== GLYMA_08G025900, ER-binding immunoglobulin protein BIP2 in Glycine max ==

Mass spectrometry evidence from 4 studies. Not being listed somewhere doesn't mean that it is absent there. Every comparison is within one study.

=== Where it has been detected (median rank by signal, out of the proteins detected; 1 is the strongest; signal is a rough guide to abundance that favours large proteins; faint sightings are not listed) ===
tempeh (microbial community with Glycine max) [rank 180 of 1100 (1 study)]
miso (microbial community with Glycine max) [rank 390 of 1200 (1 study)]
leaf (Glycine max with Tetranychus urticae) [rank 330 of 840 (1 study)]
leaf [rank 1400 of 4000 (2 studies, 420 to 2400)]
radicle [rank 1700 of 3100 (1 study)]